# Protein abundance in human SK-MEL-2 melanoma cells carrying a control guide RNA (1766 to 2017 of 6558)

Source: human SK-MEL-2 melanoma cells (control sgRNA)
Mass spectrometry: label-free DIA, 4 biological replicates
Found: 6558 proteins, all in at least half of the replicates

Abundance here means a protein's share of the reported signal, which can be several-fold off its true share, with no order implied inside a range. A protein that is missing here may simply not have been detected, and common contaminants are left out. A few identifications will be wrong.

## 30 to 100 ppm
symbol	protein name
AARSD1	Alanyl-tRNA editing protein Aarsd1
ABCB6	ATP-binding cassette sub-family B member 6
ABCD3	ATP-binding cassette sub-family D member 3
ABCF3	ATP-binding cassette sub-family F member 3
ABI1	Abl interactor 1
ACAA1	3-ketoacyl-CoA thiolase, peroxisomal
ACAD9	Complex I assembly factor ACAD9, mitochondrial
ACOT13	Acyl-coenzyme A thioesterase 13
ACOT9	Acyl-coenzyme A thioesterase 9, mitochondrial
ACY1	Aminoacylase-1
ADPRS	ADP-ribosylhydrolase ARH3
ADSL	Adenylosuccinate lyase
AK3	GTP:AMP phosphotransferase AK3, mitochondrial
AP3D1	AP-3 complex subunit delta-1
AP3S1	AP-3 complex subunit sigma-1
AQR	RNA helicase aquarius
ARFIP1	Arfaptin-1
ARPP19	cAMP-regulated phosphoprotein 19
ASB6	Ankyrin repeat and SOCS box protein 6
ATP5ME	ATP synthase F(0) complex subunit e, mitochondrial
ATP6V0A1	V-type proton ATPase 116 kDa subunit a 1
ATXN2	Ataxin-2
AUP1	Lipid droplet-regulating VLDL assembly factor AUP1
BCL2L13	Bcl-2-like protein 13
BDH1	D-beta-hydroxybutyrate dehydrogenase, mitochondrial
BOP1	Ribosome biogenesis protein BOP1
BYSL	Bystin
C1D	Nuclear nucleic acid-binding protein C1D
CARM1	Histone-arginine methyltransferase CARM1
CCAR1	Cell division cycle and apoptosis regulator protein 1
CCDC124	Coiled-coil domain-containing protein 124
CCDC50	Coiled-coil domain-containing protein 50
CCNK	Cyclin-K
CDC73	Parafibromin
CDK11B	Cyclin-dependent kinase 11B
CDK5	Cyclin-dependent kinase 5
CEP170	Centrosomal protein of 170 kDa
CERS2	Ceramide synthase 2
CHD1L	Chromodomain-helicase-DNA-binding protein 1-like
CIAO2B	Cytosolic iron-sulfur assembly component 2B
CKS1B	Cyclin-dependent kinases regulatory subunit 1
CLPTM1	Putative lipid scramblase CLPTM1
CLPX	ATP-dependent clpX-like chaperone, mitochondrial
COA3	Cytochrome c oxidase assembly factor 3 homolog, mitochondrial
CPPED1	Serine/threonine-protein phosphatase CPPED1
CPSF2	Cleavage and polyadenylation specificity factor subunit 2
CRIPT	Cysteine-rich PDZ-binding protein
CRK	Adapter molecule crk
CSK	Tyrosine-protein kinase CSK
CSTF3	Cleavage stimulation factor subunit 3
CTR9	RNA polymerase-associated protein CTR9 homolog
CUL3	Cullin-3
CUL4B	Cullin-4B
CYB5A	Cytochrome b5
CYFIP1	Cytoplasmic FMR1-interacting protein 1
CYP51A1	Lanosterol 14-alpha demethylase
CZIB	CXXC motif containing zinc binding protein
DCXR	L-xylulose reductase
DESI1	Desumoylating isopeptidase 1
DFFA	DNA fragmentation factor subunit alpha
DHTKD1	2-oxoadipate dehydrogenase complex component E1
DIS3	Exosome complex exonuclease RRP44
DNAJC11	DnaJ homolog subfamily C member 11
DNAJC19	Mitochondrial import inner membrane translocase subunit TIM14
DNAJC7	DnaJ homolog subfamily C member 7
DTD1	D-aminoacyl-tRNA deacylase 1
EIF1AX	Eukaryotic translation initiation factor 1A, X-chromosomal
EIF1B/EIF1	Eukaryotic translation initiation factor 1b
ELAC2	Zinc phosphodiesterase ELAC protein 2
EMC1	ER membrane protein complex subunit 1
EML4	Echinoderm microtubule-associated protein-like 4
ENSA	Alpha-endosulfine
EXOSC4	Exosome complex component RRP41
EXOSC9	Exosome complex component RRP45
FAHD2A	Oxaloacetate tautomerase FAHD2A, mitochondrial
FAM210A	Protein FAM210A
FAM3C	Protein FAM3C
FKBP15	FK506-binding protein 15
FKBP9	Peptidyl-prolyl cis-trans isomerase FKBP9
FXR2	RNA-binding protein FXR2
GCLM	Glutamate--cysteine ligase regulatory subunit
GCSH	Glycine cleavage system H protein, mitochondrial
GEMIN5	Gem-associated protein 5
GK	Glycerol kinase
GLRX	Glutaredoxin-1
GNAS	Guanine nucleotide-binding protein G(s) subunit alpha isoforms short
GNE	Bifunctional UDP-N-acetylglucosamine 2-epimerase/N-acetylmannosamine kinase
GNL1	Guanine nucleotide-binding protein-like 1
GNL3L	Guanine nucleotide-binding protein-like 3-like protein
GOLGA4	Golgin subfamily A member 4
GSDME	Gasdermin-E
GTF2B	Transcription initiation factor IIB
GTF3C1	General transcription factor 3C polypeptide 1
HARS2	Histidine--tRNA ligase, mitochondrial
HDGFL2	Hepatoma-derived growth factor-related protein 2
HINT2	Adenosine 5'-monophosphoramidase HINT2
HLTF	Helicase-like transcription factor
HMGCS1	Hydroxymethylglutaryl-CoA synthase, cytoplasmic
HMOX2	Heme oxygenase 2
HSDL2	Hydroxysteroid dehydrogenase-like protein 2
HUWE1	E3 ubiquitin-protein ligase HUWE1
IDH3G	Isocitrate dehydrogenase [NAD] subunit gamma, mitochondrial
IK	Protein Red
ILVBL	2-hydroxyacyl-CoA lyase 2
IMPDH1	Inosine-5'-monophosphate dehydrogenase 1
IQGAP3	Ras GTPase-activating-like protein IQGAP3
IRGQ	Immunity-related GTPase family Q protein
ITGA3	Integrin alpha-3
IWS1	Protein IWS1 homolog
JMJD6	Bifunctional arginine demethylase and lysyl-hydroxylase JMJD6
KIF2C	Kinesin-like protein KIF2C
KTN1	Kinectin
LANCL2	LanC-like protein 2
LEO1	RNA polymerase-associated protein LEO1
LIN7C	Protein lin-7 homolog C
LSM2	U6 snRNA-associated Sm-like protein LSm2
LSS	Lanosterol synthase
MAPK3	Mitogen-activated protein kinase 3
MAVS	Mitochondrial antiviral-signaling protein
MCCC2	Methylcrotonoyl-CoA carboxylase beta chain, mitochondrial
MCMBP	Mini-chromosome maintenance complex-binding protein
MICOS13	MICOS complex subunit MIC13
MME	Neprilysin
MMS19	MMS19 nucleotide excision repair protein homolog
MPST	3-mercaptopyruvate sulfurtransferase
MRPL17	Large ribosomal subunit protein bL17m
MRPL23	Large ribosomal subunit protein uL23m
MRPL37	Large ribosomal subunit protein mL37
MRPL41	Large ribosomal subunit protein mL41
MRPL9	Large ribosomal subunit protein bL9m
MSH3	DNA mismatch repair protein Msh3
MTR	Methionine synthase
MVD	Diphosphomevalonate decarboxylase
MYLK3	Myosin light chain kinase 3
NCAPH	Condensin complex subunit 2
NCK1	SH2/SH3 adapter protein NCK1
NDRG3	Protein NDRG3
NDUFAF4	NADH dehydrogenase [ubiquinone] 1 alpha subcomplex assembly factor 4
NDUFB9	NADH dehydrogenase [ubiquinone] 1 beta subcomplex subunit 9
NDUFS8	NADH dehydrogenase [ubiquinone] iron-sulfur protein 8, mitochondrial
NDUFV1	NADH dehydrogenase [ubiquinone] flavoprotein 1, mitochondrial
NIT1	Deaminated glutathione amidase
NOP10	H/ACA ribonucleoprotein complex subunit 3
NOSIP	Nitric oxide synthase-interacting protein
NSDHL	Sterol-4-alpha-carboxylate 3-dehydrogenase, decarboxylating
NSUN2	RNA cytosine C(5)-methyltransferase NSUN2
NSUN5	28S rRNA (cytosine-C(5))-methyltransferase
NTPCR	Cancer-related nucleoside-triphosphatase
NUP133	Nuclear pore complex protein Nup133
OGFOD1	Prolyl 3-hydroxylase OGFOD1
OGT	UDP-N-acetylglucosamine--peptide N-acetylglucosaminyltransferase 110 kDa subunit
ORMDL2	ORM1-like protein 2
OSBPL10	Oxysterol-binding protein-related protein 10
PCBD1	Pterin-4-alpha-carbinolamine dehydratase
PCYOX1	Prenylcysteine oxidase 1
PDCD4	Programmed cell death protein 4
PDE6D	Retinal rod rhodopsin-sensitive cGMP 3',5'-cyclic phosphodiesterase subunit delta
PDLIM1	PDZ and LIM domain protein 1
PDLIM7	PDZ and LIM domain protein 7
PEF1	Peflin
PLEKHA5	Pleckstrin homology domain-containing family A member 5
PLPBP	Pyridoxal phosphate homeostasis protein
POLR1B	DNA-directed RNA polymerase I subunit RPA2
POLR1D	DNA-directed RNA polymerases I and III subunit RPAC2
POLR1G	DNA-directed RNA polymerase I subunit RPA34
POLR2B	DNA-directed RNA polymerase II subunit RPB2
PPAN	Suppressor of SWI4 1 homolog
PPP1R12A	Protein phosphatase 1 regulatory subunit 12A
PPP3CB/PPP3CA	Serine/threonine-protein phosphatase 2B catalytic subunit beta isoform
PPP4R2	Serine/threonine-protein phosphatase 4 regulatory subunit 2
PRPF4	U4/U6 small nuclear ribonucleoprotein Prp4
PRRC1	Protein PRRC1
PSME4	Proteasome activator complex subunit 4
PSMG1	Proteasome assembly chaperone 1
PTRH2	Peptidyl-tRNA hydrolase 2, mitochondrial
PURB	Transcriptional regulator protein Pur-beta
PYCR2	Pyrroline-5-carboxylate reductase 2
RALB	Ras-related protein Ral-B
RANBP3	Ran-binding protein 3
RAVER1	Ribonucleoprotein PTB-binding 1
RB1CC1	RB1-inducible coiled-coil protein 1
RBM4	RNA-binding protein 4
REPS1	RalBP1-associated Eps domain-containing protein 1
RIOK1	Serine/threonine-protein kinase RIO1
RRM1	Ribonucleoside-diphosphate reductase large subunit
RRP1B	Ribosomal RNA processing protein 1 homolog B
RUFY1	RUN and FYVE domain-containing protein 1
SCFD1	Sec1 family domain-containing protein 1
SCP2	Sterol carrier protein 2
SDHB	Succinate dehydrogenase [ubiquinone] iron-sulfur subunit, mitochondrial
SEC11C	Signal peptidase complex catalytic subunit SEC11C
SEC23A	Protein transport protein Sec23A
SEC62	Translocation protein SEC62
SEH1L	Nucleoporin SEH1
SERF2	Small EDRK-rich factor 2
SF3B5	Splicing factor 3B subunit 5
SLC1A4	Neutral amino acid transporter A
SLC27A3	Long-chain fatty acid transport protein 3
SLC43A3	Equilibrative nucleobase transporter 1
SLC67A1	Solute carrier family 67 member A1
SMARCE1	SWI/SNF-related matrix-associated actin-dependent regulator of chromatin subfamily E member 1
SNX6	Sorting nexin-6
SOX10	Transcription factor SOX-10
SPAG9	C-Jun-amino-terminal kinase-interacting protein 4
SPDL1	Protein Spindly
SPRYD4	SPRY domain-containing protein 4
SRA1	Steroid receptor RNA activator 1
SRSF5	Serine/arginine-rich splicing factor 5
SSU72	RNA polymerase II subunit A C-terminal domain phosphatase SSU72
SSX1	Protein SSX1
SSX2	Protein SSX2
STAM	Signal transducing adapter molecule 1
STAT2	Signal transducer and activator of transcription 2
STK24	Serine/threonine-protein kinase 24
STXBP1	Syntaxin-binding protein 1
SUCLA2	Succinate--CoA ligase [ADP-forming] subunit beta, mitochondrial
SUPT5H	Transcription elongation factor SPT5
SURF6	Surfeit locus protein 6
SYNJ2BP	Synaptojanin-2-binding protein
SYPL1	Synaptophysin-like protein 1
TAPBP	Tapasin
TBCD	Tubulin-specific chaperone D
TIGAR	Fructose-2,6-bisphosphatase TIGAR
TIMM23	Mitochondrial import inner membrane translocase subunit Tim23
TMED2	Transmembrane emp24 domain-containing protein 2
TMED4	Transmembrane emp24 domain-containing protein 4
TMEM11	Transmembrane protein 11, mitochondrial
TMEM165	Putative divalent cation/proton antiporter TMEM165
TMEM205	Transmembrane protein 205
TP53	Cellular tumor antigen p53
TPX2	Targeting protein for Xklp2
TRA2A	Transformer-2 protein homolog alpha
TRADD	Tumor necrosis factor receptor type 1-associated DEATH domain protein
TRIM33	E3 ubiquitin-protein ligase TRIM33
TRMT61A	tRNA (adenine(58)-N(1))-methyltransferase catalytic subunit TRMT61A
TRRAP	Transformation/transcription domain-associated protein
TSNAX	Translin-associated protein X
TSSC4	U5 small nuclear ribonucleoprotein TSSC4
TUT4	Terminal uridylyltransferase 4
UBE2C	Ubiquitin-conjugating enzyme E2 C
UBE2Z	Ubiquitin-conjugating enzyme E2 Z
UFC1	Ubiquitin-fold modifier-conjugating enzyme 1
USP4/USP15	Ubiquitin carboxyl-terminal hydrolase 4
UTP15	U3 small nucleolar RNA-associated protein 15 homolog
VAV2	Guanine nucleotide exchange factor VAV2
VPS4A	Vacuolar protein sorting-associated protein 4A
WDR55	WD repeat-containing protein 55
XPNPEP1	Xaa-Pro aminopeptidase 1
YLPM1	YLP motif-containing protein 1
YME1L1	ATP-dependent zinc metalloprotease YME1L1
ZC3H11A	Zinc finger CCCH domain-containing protein 11A
ZC3HAV1	Zinc finger CCCH-type antiviral protein 1